## BSK3 (Probable serine/threonine-protein kinase BSK3) in Oryza sativa

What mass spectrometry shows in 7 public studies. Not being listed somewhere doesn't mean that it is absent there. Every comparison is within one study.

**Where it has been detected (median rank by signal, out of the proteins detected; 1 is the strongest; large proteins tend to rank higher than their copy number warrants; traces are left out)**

shoot (Oryza sativa with Rhizoctonia solani); no. 1000 of 4300 (1 study)
leaf (Oryza sativa with Magnaporthe oryzae); no. 810 of 2300 (1 study)
shoot; no. 1200 of 4300 (1 study)
leaf; no. 2000 of 6800 (6 studies, 620 to 6200)

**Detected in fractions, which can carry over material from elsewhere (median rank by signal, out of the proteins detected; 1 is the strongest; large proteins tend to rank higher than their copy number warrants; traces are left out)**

shoot, extracellular vesicles (Oryza sativa with Rhizoctonia solani); no. 190 of 3300 (1 study)
shoot, extracellular vesicles; no. 230 of 3900 (1 study)

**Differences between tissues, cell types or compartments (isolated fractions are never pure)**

seed vs leaf [Oryza sativa]: 4.3× lower (n=3)